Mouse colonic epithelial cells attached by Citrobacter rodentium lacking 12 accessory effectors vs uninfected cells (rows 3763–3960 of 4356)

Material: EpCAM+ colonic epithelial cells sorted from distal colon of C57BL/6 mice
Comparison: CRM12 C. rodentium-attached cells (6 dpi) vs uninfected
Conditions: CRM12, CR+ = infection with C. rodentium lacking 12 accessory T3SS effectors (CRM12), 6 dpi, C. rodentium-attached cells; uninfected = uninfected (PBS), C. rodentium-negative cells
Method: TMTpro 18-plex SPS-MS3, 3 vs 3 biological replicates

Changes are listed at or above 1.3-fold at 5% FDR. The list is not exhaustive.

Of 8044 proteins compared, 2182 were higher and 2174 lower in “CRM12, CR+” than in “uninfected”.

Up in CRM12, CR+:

| Symbol | Organism | Fold | Replicates agreeing | q |
| --- | --- | --- | --- | --- |
| Phlda1 | Mus musculus | 1.4x | 3/3 | 0.05 |
| Rfc3 | Mus musculus | 1.4x | 3/3 | 0.009 |
| Slc35c1 | Mus musculus | 1.4x | 3/3 | 0.001 |
| Pip4p2 | Mus musculus | 1.4x | 3/3 | 0.01 |
| Riok1 | Mus musculus | 1.4x | 3/3 | 0.009 |
| Tmed5 | Mus musculus | 1.4x | 3/3 | 0.002 |
| Hsd17b12 | Mus musculus | 1.4x | 3/3 | 0.001 |
| Impdh2 | Mus musculus | 1.4x | 3/3 | 0.003 |
| Sltm | Mus musculus | 1.4x | 3/3 | 0.002 |
| Ints3 | Mus musculus | 1.4x | 3/3 | 0.02 |
| Sgpp1 | Mus musculus | 1.4x | 3/3 | 0.003 |
| Wdhd1 | Mus musculus | 1.4x | 3/3 | 0.01 |
| Erlec1 | Mus musculus | 1.4x | 3/3 | 0.001 |
| Tnfrsf11a | Mus musculus | 1.4x | 3/3 | 0.01 |
| Strip2 | Mus musculus | 1.4x | 3/3 | 0.04 |
| Plekhh3 | Mus musculus | 1.4x | 3/3 | 0.02 |
| Kank2 | Mus musculus | 1.4x | 3/3 | 0.008 |
| Atad5 | Mus musculus | 1.4x | 3/3 | 0.02 |
| Inava | Mus musculus | 1.4x | 3/3 | 0.002 |
| Mansc1 | Mus musculus | 1.4x | 3/3 | 0.02 |
| Gatad2b | Mus musculus | 1.4x | 3/3 | 0.02 |
| Pigq | Mus musculus | 1.4x | 3/3 | 0.005 |
| Tmem39b | Mus musculus | 1.4x | 3/3 | 0.02 |
| Ptpn1 | Mus musculus | 1.4x | 3/3 | 0.009 |
| Setd2 | Mus musculus | 1.4x | 3/3 | 0.001 |
| Rbfox2 | Mus musculus | 1.4x | 3/3 | 0.03 |
| Pex1 | Mus musculus | 1.4x | 3/3 | 0.002 |
| Riok2 | Mus musculus | 1.4x | 3/3 | 0.03 |
| Lcorl | Mus musculus | 1.4x | 3/3 | 0.01 |
| Itga6 | Mus musculus | 1.4x | 3/3 | 0.002 |
| Prpf19 | Mus musculus | 1.4x | 3/3 | 0.01 |
| acnA | Citrobacter rodentium | 1.4x | 3/3 | 0.04 |
| Mgst1 | Mus musculus | 1.4x | 3/3 | 0.001 |
| Phf5a | Mus musculus | 1.4x | 3/3 | 0.02 |
| Med1 | Mus musculus | 1.4x | 3/3 | 0.008 |
| Stag1 | Mus musculus | 1.4x | 3/3 | 0.002 |
| Yme1l1 | Mus musculus | 1.4x | 3/3 | 0.002 |
| Slc25a16 | Mus musculus | 1.4x | 3/3 | 0.01 |
| Spout1 | Mus musculus | 1.4x | 3/3 | 0.01 |
| Cd2bp2 | Mus musculus | 1.4x | 3/3 | 0.007 |
| Derl1 | Mus musculus | 1.4x | 3/3 | 0.003 |
| Ifngr1 | Mus musculus | 1.4x | 3/3 | 0.001 |
| Cdc27 | Mus musculus | 1.4x | 3/3 | 0.002 |
| Ctsc | Mus musculus | 1.4x | 3/3 | 0.001 |
| Ngrn | Mus musculus | 1.4x | 3/3 | 0.007 |
| Usp33 | Mus musculus | 1.4x | 3/3 | 0.001 |
| Slc44a4 | Mus musculus | 1.4x | 3/3 | 0.002 |
| Tmprss4 | Mus musculus | 1.4x | 3/3 | 0.002 |
| Dhrs13 | Mus musculus | 1.4x | 3/3 | 0.001 |
| Ubr5 | Mus musculus | 1.4x | 3/3 | 0.002 |
| Nsd2 | Mus musculus | 1.4x | 3/3 | 0.01 |
| Cox7a2l | Mus musculus | 1.4x | 3/3 | 0.005 |
| Arid2 | Mus musculus | 1.4x | 3/3 | 0.003 |
| Med4 | Mus musculus | 1.4x | 3/3 | 0.004 |
| Tgoln1 | Mus musculus | 1.4x | 3/3 | 0.007 |
| Ccdc61 | Mus musculus | 1.4x | 3/3 | 0.02 |
| Scfd2 | Mus musculus | 1.4x | 3/3 | 0.002 |
| Med21 | Mus musculus | 1.4x | 3/3 | 0.008 |
| Adpgk | Mus musculus | 1.4x | 3/3 | 0.002 |
| Ptcd1 | Mus musculus | 1.4x | 3/3 | 0.002 |
| Slc38a10 | Mus musculus | 1.4x | 3/3 | 0.003 |
| Yars2 | Mus musculus | 1.4x | 3/3 | 0.002 |
| Thoc1 | Mus musculus | 1.4x | 3/3 | 0.003 |
| Sh3bp4 | Mus musculus | 1.4x | 3/3 | 0.02 |
| Trim59 | Mus musculus | 1.4x | 3/3 | 0.05 |
| Ash1l | Mus musculus | 1.4x | 3/3 | 0.02 |
| Atxn7 | Mus musculus | 1.4x | 3/3 | 0.02 |
| Bet1l | Mus musculus | 1.4x | 3/3 | 0.009 |
| Med16 | Mus musculus | 1.4x | 3/3 | 0.004 |
| Slc30a7 | Mus musculus | 1.4x | 3/3 | 0.004 |
| Bcor | Mus musculus | 1.4x | 3/3 | 0.007 |
| Sgpp2 | Mus musculus | 1.4x | 3/3 | 0.02 |
| Tvp23b | Mus musculus | 1.4x | 3/3 | 0.006 |
| Strip1 | Mus musculus | 1.4x | 3/3 | 0.002 |
| Eif2ak3 | Mus musculus | 1.4x | 3/3 | 0.001 |
| Syap1 | Mus musculus | 1.4x | 3/3 | 0.004 |
| Hsd17b4 | Mus musculus | 1.4x | 3/3 | 0.002 |
| Arhgap11a | Mus musculus | 1.4x | 3/3 | 0.01 |
| Med10 | Mus musculus | 1.4x | 3/3 | 0.007 |
| Taf8 | Mus musculus | 1.4x | 3/3 | 0.02 |
| Cd44 | Mus musculus | 1.4x | 3/3 | 0.02 |
| Ints1 | Mus musculus | 1.4x | 3/3 | 0.006 |
| Ccdc107 | Mus musculus | 1.4x | 3/3 | 0.03 |
| Tmem63a | Mus musculus | 1.4x | 3/3 | 0.009 |
| Picalm | Mus musculus | 1.4x | 3/3 | 0.005 |
| Tm4sf20 | Mus musculus | 1.4x | 3/3 | 0.02 |
| Tasor | Mus musculus | 1.4x | 3/3 | 0.01 |
| Pigl | Mus musculus | 1.4x | 3/3 | 0.05 |
| Anapc7 | Mus musculus | 1.4x | 3/3 | 0.004 |
| Ttyh3 | Mus musculus | 1.4x | 3/3 | 0.007 |
| Inip | Mus musculus | 1.4x | 3/3 | 0.03 |
| Larp1 | Mus musculus | 1.4x | 3/3 | 0.002 |
| Kiaa1328 | Mus musculus | 1.4x | 3/3 | 0.01 |
| Postn | Mus musculus | 1.4x | 3/3 | 0.02 |
| Melk | Mus musculus | 1.4x | 3/3 | 0.02 |
| Bag3 | Mus musculus | 1.4x | 3/3 | 0.003 |
| Tasor2 | Mus musculus | 1.4x | 3/3 | 0.01 |
| Tap2 | Mus musculus | 1.4x | 3/3 | 0.005 |
| Pigt | Mus musculus | 1.4x | 3/3 | 0.002 |

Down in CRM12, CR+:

| Symbol | Fold | Replicates agreeing | q |
| --- | --- | --- | --- |
| Parp10 | 1.4x | 3/3 | 0.006 |
| Lias | 1.4x | 3/3 | 0.004 |
| Stat2 | 1.4x | 3/3 | 0.008 |
| Cul1 | 1.4x | 3/3 | 0.004 |
| Mertk | 1.4x | 3/3 | 0.001 |
| Optn | 1.4x | 3/3 | 0.01 |
| Ap4b1 | 1.4x | 3/3 | 0.03 |
| Sirt2 | 1.4x | 3/3 | 0.005 |
| Dennd2d | 1.4x | 3/3 | 0.003 |
| Inpp5a | 1.4x | 3/3 | 0.008 |
| Hsd17b10 | 1.4x | 3/3 | 0.002 |
| Ap4e1 | 1.4x | 3/3 | 0.01 |
| Gdpd2 | 1.4x | 3/3 | 0.04 |
| Cox6b1 | 1.4x | 3/3 | 0.002 |
| Abhd12 | 1.4x | 3/3 | 0.007 |
| Kifc3 | 1.4x | 3/3 | 0.005 |
| Ist1 | 1.4x | 3/3 | 0.01 |
| Dctn3 | 1.4x | 3/3 | 0.003 |
| Scml4 | 1.4x | 3/3 | 0.03 |
| Ndufb5 | 1.4x | 3/3 | 0.001 |
| Ppp2ca | 1.4x | 3/3 | 0.01 |
| Ccdc51 | 1.4x | 3/3 | 0.003 |
| Gstm5 | 1.4x | 3/3 | 0.003 |
| Alkbh7 | 1.4x | 3/3 | 0.04 |
| Fhip1a | 1.4x | 3/3 | 0.04 |
| Cyld | 1.4x | 3/3 | 0.01 |
| Tanc2 | 1.4x | 3/3 | 0.03 |
| Sfxn1 | 1.4x | 3/3 | 0.003 |
| Cdc42bpb | 1.4x | 3/3 | 0.002 |
| Gabpb2 | 1.4x | 3/3 | 0.04 |
| Hexim1 | 1.4x | 3/3 | 0.02 |
| Nrp2 | 1.4x | 3/3 | 0.04 |
| Lrrc57 | 1.4x | 3/3 | 0.004 |
| Pdhb | 1.4x | 3/3 | 0.003 |
| Mbd1 | 1.4x | 3/3 | 0.003 |
| Adrm1 | 1.4x | 3/3 | 0.02 |
| Anxa4 | 1.4x | 3/3 | 0.002 |
| Trpm4 | 1.4x | 3/3 | 0.003 |
| Cmpk2 | 1.4x | 3/3 | 0.004 |
| Atp5pb | 1.4x | 3/3 | 0.002 |
| Eefsec | 1.4x | 3/3 | 0.002 |
| Evi5 | 1.4x | 3/3 | 0.01 |
| Naa15 | 1.4x | 3/3 | 0.003 |
| Lipa | 1.4x | 3/3 | 0.02 |
| Golph3l | 1.4x | 3/3 | 0.003 |
| A1cf | 1.4x | 3/3 | 0.002 |
| Nhsl3 | 1.4x | 3/3 | 0.002 |
| Dctn6 | 1.4x | 3/3 | 0.02 |
| Ptpn23 | 1.4x | 3/3 | 0.005 |
| Ptdss1 | 1.4x | 3/3 | 0.005 |
| Slc9a1 | 1.4x | 3/3 | 0.003 |
| Mlst8 | 1.4x | 3/3 | 0.03 |
| Plpbp | 1.4x | 3/3 | 0.002 |
| Dctn2 | 1.4x | 3/3 | 0.002 |
| Selenom | 1.4x | 3/3 | 0.009 |
| Tmem175 | 1.4x | 3/3 | 0.008 |
| Dnm1l | 1.4x | 3/3 | 0.004 |
| Map2k3 | 1.4x | 3/3 | 0.003 |
| Slc17a5 | 1.4x | 3/3 | 0.004 |
| Spg7 | 1.4x | 3/3 | 0.002 |
| Ube3c | 1.4x | 3/3 | 0.01 |
| Myo1a | 1.4x | 3/3 | 0.003 |
| Map3k11 | 1.4x | 3/3 | 0.009 |
| Gps1 | 1.4x | 3/3 | 0.002 |
| Atp5me | 1.4x | 3/3 | 0.002 |
| Cyc1 | 1.4x | 3/3 | 0.003 |
| Madd | 1.4x | 3/3 | 0.004 |
| Bag5 | 1.4x | 3/3 | 0.002 |
| Ndufv2 | 1.4x | 3/3 | 0.002 |
| Sco1 | 1.4x | 3/3 | 0.009 |
| Srsf1 | 1.4x | 3/3 | 0.003 |
| Rabgap1 | 1.4x | 3/3 | 0.02 |
| Hmbs | 1.4x | 3/3 | 0.02 |
| Lyrm4 | 1.4x | 3/3 | 0.002 |
| Dennd3 | 1.4x | 3/3 | 0.007 |
| Bcl10 | 1.4x | 3/3 | 0.02 |
| Nudcd1 | 1.4x | 3/3 | 0.01 |
| Prdx3 | 1.4x | 3/3 | 0.006 |
| Kcmf1 | 1.4x | 3/3 | 0.009 |
| Saraf | 1.4x | 3/3 | 0.01 |
| Gla | 1.4x | 3/3 | 0.006 |
| Atic | 1.4x | 3/3 | 0.004 |
| Ubr4 | 1.4x | 3/3 | 0.003 |
| Mtatp8 | 1.4x | 3/3 | 0.01 |
| Rtf2 | 1.4x | 3/3 | 0.01 |
| Pcmt1 | 1.4x | 3/3 | 0.006 |
| Stap2 | 1.4x | 3/3 | 0.006 |
| Pdhx | 1.4x | 3/3 | 0.006 |
| Taok3 | 1.4x | 3/3 | 0.02 |
| Ndufs1 | 1.4x | 3/3 | 0.002 |
| Arl2 | 1.4x | 3/3 | 0.004 |
| Eif2d | 1.4x | 3/3 | 0.002 |
| Atp5mg | 1.4x | 3/3 | 0.003 |
| Atp2b1 | 1.4x | 3/3 | 0.007 |
| Syncrip | 1.4x | 3/3 | 0.007 |
| Fam83b | 1.4x | 3/3 | 0.002 |
| Sart3 | 1.4x | 3/3 | 0.008 |
| Nudt6 | 1.4x | 3/3 | 0.03 |
| Ndufs7 | 1.4x | 3/3 | 0.002 |